# Carbamoyl phosphate synthase arginine-specific small chain (carA), Bacillus subtilis

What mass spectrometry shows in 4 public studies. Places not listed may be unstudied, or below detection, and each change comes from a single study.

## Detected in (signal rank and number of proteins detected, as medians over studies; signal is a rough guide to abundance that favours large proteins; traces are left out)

- cultured cells: no. 230 of 890 (3 studies, 130 to 780)
- pellicle biofilm: no. 530 of 2500 (1 study)

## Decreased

- pellicle biofilm of Bacillus subtilis NCIB 3610 | 20 h vs 8 h of biofilm growth | 4.4x (n=3)
- pellicle biofilm of Bacillus subtilis NCIB 3610 | 32 h vs 8 h of biofilm growth | 5.6x (n=3)